**SAUSA300_1129 – UPF0122 protein SAUSA300_1129 in Staphylococcus aureus [Q2FHK2]**

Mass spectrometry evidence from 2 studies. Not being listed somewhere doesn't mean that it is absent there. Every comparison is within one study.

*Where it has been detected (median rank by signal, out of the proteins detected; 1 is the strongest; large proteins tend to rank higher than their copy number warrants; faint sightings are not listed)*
* cultured cells | no. 880 of 1600 (2 studies, 550 to 1200)

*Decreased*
* growth on bovine serum vs growth on BHI, in Staphylococcus aureus JE2 (MRSA) cultures grown on agar: 2.2x (n=5)
* growth in milk vs growth on BHI, in Staphylococcus aureus JE2 (MRSA) cultures grown on agar: 2.1x (n=5)